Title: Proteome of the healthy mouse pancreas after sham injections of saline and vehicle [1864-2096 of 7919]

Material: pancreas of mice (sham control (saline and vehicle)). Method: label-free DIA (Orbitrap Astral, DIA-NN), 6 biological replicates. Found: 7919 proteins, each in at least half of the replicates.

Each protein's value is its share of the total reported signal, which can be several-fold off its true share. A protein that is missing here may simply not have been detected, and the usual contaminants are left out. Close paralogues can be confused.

Galnt1 (Polypeptide N-acetylgalactosaminyltransferase 1): 32 ppm; Cotl1 (Coactosin-like protein): 32 ppm; Tomm20 (Mitochondrial import receptor subunit TOM20 homolog): 32 ppm; Pygl (Glycogen phosphorylase, liver form): 32 ppm; Crip2 (Cysteine-rich protein 2): 32 ppm; Magoh (Protein mago nashi homolog): 32 ppm; Hspa14 (Heat shock 70 kDa protein 14): 32 ppm; Sh3bgrl2 (SH3 domain-binding glutamic acid-rich-like protein 2): 32 ppm; Psme2 (Proteasome activator complex subunit 2): 32 ppm; Tsg101 (Tumor susceptibility gene 101 protein): 32 ppm; Yipf4 (Protein YIPF4): 32 ppm; Cd82 (CD82 antigen): 32 ppm; Hgs (Hepatocyte growth factor-regulated tyrosine kinase substrate): 32 ppm.
Lztfl1 (Leucine zipper transcription factor-like protein 1): 32 ppm; Cyp20a1 (Cytochrome P450 20A1): 32 ppm; Gmps (GMP synthase [glutamine-hydrolyzing]): 32 ppm; Hsd11b1 (11-beta-hydroxysteroid dehydrogenase 1): 31 ppm; Wfs1 (Wolframin): 31 ppm; Ctsl (Procathepsin L): 31 ppm; Acaa1a (3-ketoacyl-CoA thiolase A, peroxisomal): 31 ppm; Bola2 (BolA-like protein 2): 31 ppm; Dhrs4 (Dehydrogenase/reductase SDR family member 4): 31 ppm; Slain2 (SLAIN motif-containing protein 2): 31 ppm; Tubb2a (Tubulin beta-2A chain): 31 ppm; Use1 (Vesicle transport protein USE1): 31 ppm; Nfs1 (Cysteine desulfurase): 31 ppm.
QNG1 (Queuosine 5'-phosphate N-glycosylase/hydrolase): 31 ppm; Septin5 (Septin-5): 31 ppm; Ndufaf4 (NADH dehydrogenase [ubiquinone] 1 alpha subcomplex assembly factor 4): 31 ppm; Sorbs2 (Sorbin and SH3 domain-containing protein 2): 31 ppm; Nherf2 (Na(+)/H(+) exchange regulatory cofactor NHE-RF2): 31 ppm; Mtpn (Myotrophin): 31 ppm; Deptor (DEP domain-containing mTOR-interacting protein): 31 ppm; Vps45 (Vacuolar protein sorting-associated protein 45): 31 ppm; Col6a6 (Collagen alpha-6(VI) chain): 31 ppm; Isoc2b (Isochorismatase domain-containing protein 2B): 31 ppm; Dynlrb1 (Dynein light chain roadblock-type 1): 31 ppm; Col14a1 (Collagen alpha-1(XIV) chain): 31 ppm; Chmp5 (Charged multivesicular body protein 5): 31 ppm.
Cc2d1a (Coiled-coil and C2 domain-containing protein 1A): 31 ppm; Gyg1 (Glycogenin-1): 31 ppm; Prorsd1 (Prolyl-tRNA synthetase associated domain-containing protein 1): 31 ppm; Gps1 (COP9 signalosome complex subunit 1): 31 ppm; Washc2 (WASH complex subunit 2): 31 ppm; Ehd1 (EH domain-containing protein 1): 31 ppm; Cygb (Cytoglobin): 31 ppm; Bag3 (BAG family molecular chaperone regulator 3): 31 ppm; Gna13 (Guanine nucleotide-binding protein subunit alpha-13): 31 ppm; Cd2ap (CD2-associated protein): 30 ppm; Vbp1 (Prefoldin subunit 3): 30 ppm; Ptgr2 (Prostaglandin reductase 2): 30 ppm; Ccdc134 (Coiled-coil domain-containing protein 134): 30 ppm.
Stag1 (Cohesin subunit SA-1): 30 ppm; Glrx (Glutaredoxin-1): 30 ppm; Rab6b (Ras-related protein Rab-6B): 30 ppm; Sf3b1 (Splicing factor 3B subunit 1): 30 ppm; Lin7c (Protein lin-7 homolog C): 30 ppm; Cnpy3 (Protein canopy homolog 3): 30 ppm; Fus (RNA-binding protein FUS): 30 ppm; Niban2 (Protein Niban 2): 30 ppm; Fis1 (Mitochondrial fission 1 protein): 30 ppm; Hnrnph2 (Heterogeneous nuclear ribonucleoprotein H2): 30 ppm; Map1lc3b (Microtubule-associated protein 1 light chain 3 beta): 30 ppm; Nudt21 (Cleavage and polyadenylation specificity factor subunit 5): 30 ppm; Kdsr (3-ketodihydrosphingosine reductase): 30 ppm.
Csnk2b (Casein kinase II subunit beta): 30 ppm; Eloa (Elongin-A): 30 ppm; Esyt1 (Extended synaptotagmin-1): 30 ppm; Prkacb (cAMP-dependent protein kinase catalytic subunit beta): 30 ppm; Cirbp (Cold-inducible RNA-binding protein): 30 ppm; Cops8 (COP9 signalosome complex subunit 8): 30 ppm; Emc4 (ER membrane protein complex subunit 4): 30 ppm; B4galt5 (Beta-1,4-galactosyltransferase 5): 30 ppm; Arhgef7 (Rho guanine nucleotide exchange factor 7): 30 ppm; Pacs1 (Phosphofurin acidic cluster sorting protein 1): 30 ppm; Bola1 (BolA-like protein 1): 30 ppm; Pcbd2 (Pterin-4-alpha-carbinolamine dehydratase 2): 30 ppm; Dmd (Dystrophin): 30 ppm.
Rab5b (Ras-related protein Rab-5B): 30 ppm; Luc7l3 (Luc7-like protein 3): 29 ppm; Ivns1abp (Influenza virus NS1A-binding protein homolog): 29 ppm; Cdh5 (Cadherin-5): 29 ppm; Pfdn6 (Prefoldin subunit 6): 29 ppm; Arfgap1 (ADP-ribosylation factor GTPase-activating protein 1): 29 ppm; Iscu (Iron-sulfur cluster assembly enzyme ISCU): 29 ppm; Oxsr1 (Serine/threonine-protein kinase OSR1): 29 ppm; Myo5c (Unconventional myosin-Va): 29 ppm; Ascc3 (Activating signal cointegrator 1 complex subunit 3): 29 ppm; Itih4 (Inter alpha-trypsin inhibitor, heavy chain 4): 29 ppm; Lyar (Cell growth-regulating nucleolar protein): 29 ppm; Cnp (2',3'-cyclic-nucleotide 3'-phosphodiesterase): 29 ppm.
M6pr (Cation-dependent mannose-6-phosphate receptor): 29 ppm; Snrnp70 (U1 small nuclear ribonucleoprotein 70 kDa): 29 ppm; Rbm47 (RNA-binding protein 47): 29 ppm; Arpc1a (Actin-related protein 2/3 complex subunit 1A): 29 ppm; Appl1 (DCC-interacting protein 13-alpha): 29 ppm; Asph (Aspartyl/asparaginyl beta-hydroxylase): 29 ppm; Stx18 (Syntaxin-18): 29 ppm; Dtd1 (D-aminoacyl-tRNA deacylase 1): 29 ppm; Dctn3 (Dynactin subunit 3): 29 ppm; Aup1 (Lipid droplet-regulating VLDL assembly factor AUP1): 29 ppm; Chmp2a (Charged multivesicular body protein 2a): 29 ppm; Gdi1 (Rab GDP dissociation inhibitor alpha): 29 ppm; Coro1a (Coronin-1A): 29 ppm.
Aqr (RNA helicase aquarius): 29 ppm; Slc25a22 (Mitochondrial glutamate carrier 1): 29 ppm; Myl9 (Myosin regulatory light polypeptide 9): 29 ppm; Rprd1b (Regulation of nuclear pre-mRNA domain-containing protein 1B): 29 ppm; Nmral1 (NmrA-like family domain-containing protein 1): 29 ppm; Tmod3 (Tropomodulin-3): 29 ppm; Golgb1 (Golgin B1): 29 ppm; Lrpprc (Leucine-rich PPR motif-containing protein, mitochondrial): 29 ppm; Nploc4 (Nuclear protein localization protein 4 homolog): 29 ppm; Serpinb9 (Leukocyte elastase inhibitor): 29 ppm; Ilk (Scaffold protein ILK): 29 ppm; Snrpa1 (U2 small nuclear ribonucleoprotein A'): 29 ppm; Hspa1l (Heat shock 70 kDa protein 1-like): 29 ppm.
Vac14 (Protein VAC14 homolog): 29 ppm; Pick1 (PRKCA-binding protein): 29 ppm; Alg11 (GDP-Man:Man(3)GlcNAc(2)-PP-Dol alpha-1,2-mannosyltransferase): 29 ppm; Ca1 (Carbonic anhydrase 1): 28 ppm; Dcun1d1 (DCN1-like protein 1): 28 ppm; Usp4 (Ubiquitin carboxyl-terminal hydrolase 4): 28 ppm; Sf3b6 (Splicing factor 3B subunit 6): 28 ppm; Glb1 (Beta-galactosidase): 28 ppm; Tpm1 (Tropomyosin alpha-1 chain): 28 ppm; Dtd2 (D-aminoacyl-tRNA deacylase 2): 28 ppm; Tmem11 (Transmembrane protein 11, mitochondrial): 28 ppm; Hmox2 (Heme oxygenase 2): 28 ppm; Xrn1 (5'-3' exoribonuclease 1): 28 ppm.
Cfl2 (Cofilin-2): 28 ppm; Slc33a1 (Acetyl-coenzyme A transporter 1): 28 ppm; Fech (Ferrochelatase, mitochondrial): 28 ppm; Tmem126a (Transmembrane protein 126A): 28 ppm; Rbm28 (RNA-binding protein 28): 28 ppm; Slc7a2 (Cationic amino acid transporter 2): 28 ppm; Vta1 (Vacuolar protein sorting-associated protein VTA1 homolog): 28 ppm; Nme3 (Nucleoside diphosphate kinase 3): 28 ppm; Nucb1 (Nucleobindin-1): 28 ppm; Pak4 (Serine/threonine-protein kinase PAK 4): 28 ppm; Vma21 (Vacuolar ATPase assembly integral membrane protein Vma21): 28 ppm; Dnajb1 (DnaJ homolog subfamily B member 1): 28 ppm; Parva (Alpha-parvin): 28 ppm.
Emc8 (ER membrane protein complex subunit 8): 28 ppm; Exosc10 (Exosome complex component 10): 28 ppm; Ythdf3 (YTH domain-containing family protein 3): 28 ppm; Zfpl1 (Zinc finger protein-like 1): 28 ppm; Naa10 (N-alpha-acetyltransferase 10): 28 ppm; Cltb (Clathrin light chain B): 28 ppm; Atxn2l (Ataxin-2-like protein): 28 ppm; Calu (Calumenin): 28 ppm; Uap1 (UDP-N-acetylhexosamine pyrophosphorylase): 28 ppm; Sdhd (Succinate dehydrogenase [ubiquinone] cytochrome b small subunit, mitochondrial): 28 ppm; Nt5c3a (Cytosolic 5'-nucleotidase 3A): 28 ppm; Mcfd2 (Multiple coagulation factor deficiency protein 2 homolog): 28 ppm; Hook2 (Protein Hook homolog 2): 28 ppm.
Slc25a45 (Solute carrier family 25 member 45): 28 ppm; Ubl5 (Ubiquitin-like protein 5): 28 ppm; Sec14l4 (SEC14-like protein 4): 27 ppm; Edem3 (ER degradation-enhancing alpha-mannosidase-like protein 3): 27 ppm; Ascc2 (Activating signal cointegrator 1 complex subunit 2): 27 ppm; Fahd2a (Oxaloacetate tautomerase Fahd2a, mitochondrial): 27 ppm; Ldhb (L-lactate dehydrogenase B chain): 27 ppm; Tfam (Transcription factor A, mitochondrial): 27 ppm; Qsox1 (Sulfhydryl oxidase 1): 27 ppm; Col5a1 (Collagen alpha-1(V) chain): 27 ppm; Fam210a (Protein FAM210A): 27 ppm; Macroh2a2 (Core histone macro-H2A.2): 27 ppm; Nln (Neurolysin, mitochondrial): 27 ppm.
Pym1 (Partner of Y14 and mago): 27 ppm; Dnajc11 (DnaJ homolog subfamily C member 11): 27 ppm; Armc6 (Armadillo repeat-containing protein 6): 27 ppm; Uba6 (Ubiquitin-like modifier-activating enzyme 6): 27 ppm; Api5 (Apoptosis inhibitor 5): 27 ppm; Bmp3 (Bone morphogenetic protein 3): 27 ppm; Ufd1 (Ubiquitin recognition factor in ER-associated degradation protein 1): 27 ppm; Entpd2 (Ectonucleoside triphosphate diphosphohydrolase 2): 27 ppm; Apoh (Beta-2-glycoprotein 1): 27 ppm; Ubr5 (E3 ubiquitin-protein ligase UBR5): 27 ppm; Mtnd1 (NADH-ubiquinone oxidoreductase chain 1): 27 ppm; Tmem43 (Transmembrane protein 43): 27 ppm; Adi1 (Acireductone dioxygenase): 27 ppm.
Tmx2 (Thioredoxin-related transmembrane protein 2): 27 ppm; Bax (Apoptosis regulator BAX): 27 ppm; Plg (Plasminogen): 27 ppm; Map3k5 (Mitogen-activated protein kinase kinase kinase 5): 27 ppm; Fnbp1l (Formin-binding protein 1-like): 27 ppm; Macf1 (Microtubule-actin cross-linking factor 1, isoforms 1/2/3/4): 27 ppm; Apool (MICOS complex subunit Mic27): 27 ppm; Cpne1 (Copine-1): 27 ppm; Rdh14 (Retinol dehydrogenase 14): 27 ppm; Arrb1 (Beta-arrestin-1): 27 ppm; Slc6a9 (Sodium- and chloride-dependent glycine transporter 1): 27 ppm; Tmtc3 (Protein O-mannosyl-transferase TMTC3): 27 ppm; Ddx39a (ATP-dependent RNA helicase DDX39A): 26 ppm.
Ficd (Protein adenylyltransferase FICD): 26 ppm; Syvn1 (E3 ubiquitin-protein ligase synoviolin): 26 ppm; C4b (Complement C4-B): 26 ppm; Wtap (Pre-mRNA-splicing regulator WTAP): 26 ppm; Dglucy (D-glutamate cyclase, mitochondrial): 26 ppm; Herpud1 (Homocysteine-responsive endoplasmic reticulum-resident ubiquitin-like domain member 1 protein): 26 ppm; Lima1 (LIM domain and actin-binding protein 1): 26 ppm; Rdh11 (Retinol dehydrogenase 11): 26 ppm; Emc3 (ER membrane protein complex subunit 3): 26 ppm; Pop1 (Processing of 1, ribonuclease P/MRP family, (S. cerevisiae)): 26 ppm; Pml (Protein PML): 26 ppm; Rpe (Ribulose-phosphate 3-epimerase): 26 ppm; Paox (Peroxisomal N(1)-acetyl-spermine/spermidine oxidase): 26 ppm.
Golga1 (Golgin subfamily A member 1): 26 ppm; Pmpca (Mitochondrial-processing peptidase subunit alpha): 26 ppm; Col4a2 (Collagen alpha-2(IV) chain): 26 ppm; Tmem160 (Transmembrane protein 160): 26 ppm; Trip11 (Thyroid hormone receptor interactor 11): 26 ppm; Mecp2 (Methyl-CpG-binding protein 2): 26 ppm; Nampt (Nicotinamide phosphoribosyltransferase): 26 ppm; Tsr1 (Pre-rRNA-processing protein TSR1 homolog): 26 ppm; Chst2 (Carbohydrate sulfotransferase 2): 26 ppm; Lclat1 (Lysocardiolipin acyltransferase 1): 26 ppm; Rab21 (Ras-related protein Rab-21): 26 ppm; Pfkl (ATP-dependent 6-phosphofructokinase, liver type): 26 ppm; Tor1aip1 (Torsin-1A-interacting protein 1): 26 ppm.
Derl1 (Derlin-1): 26 ppm; Tmsb4x (Thymosin beta-4): 26 ppm; Cnn3 (Calponin-3): 26 ppm; Pcnp (PEST proteolytic signal-containing nuclear protein): 26 ppm; Prpsap2 (Phosphoribosyl pyrophosphate synthase-associated protein 2): 26 ppm; Sdsl (Serine dehydratase-like): 26 ppm; Lyplal1 (Lysophospholipase-like protein 1): 26 ppm; Cobll1 (Cordon-bleu protein-like 1): 26 ppm; Abi1 (Abl interactor 1): 26 ppm; Atxn10 (Ataxin-10): 26 ppm; Glul (Glutamine synthetase): 26 ppm; Lamtor1 (Ragulator complex protein LAMTOR1): 26 ppm.